**Jam2 (Junctional adhesion molecule 2) in Rattus norvegicus**

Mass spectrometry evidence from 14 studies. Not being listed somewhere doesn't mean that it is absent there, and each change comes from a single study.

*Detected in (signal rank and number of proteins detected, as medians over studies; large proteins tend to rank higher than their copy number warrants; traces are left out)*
* spinal cord; #2500 of 6700 (2 studies, 2500 to 2600)
* glomerulus; #2500 of 6200 (1 study)
* neurointermediate lobe of pituitary; #2900 of 7400 (2 studies, 2300 to 3400)
* heart; #2900 of 5500 (4 studies, 2800 to 3200)
* hippocampus; #4000 of 8500 (2 studies, 3400 to 4600)
* frontal cortex; #3300 of 5800 (2 studies, 3200 to 3500)
* kidney tubules; #4100 of 5900 (1 study)

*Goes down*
* angiotumoroid (tumor cells plus microvascular fragments) vs microvascular fragment spheroid [angiotumoroids of primary rat breast tumor cells co-cultured with adipose-derived microvascular fragments in low-attachment culture vs spheroids of rat adipose-derived microvascular fragments grown in low-attachment culture]: quantified only in MVF spheroid (n=4)

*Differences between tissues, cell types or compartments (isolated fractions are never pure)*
* tubules vs glomeruli, after ex vivo perifusion [Rattus norvegicus]: 4.7x lower (n=3)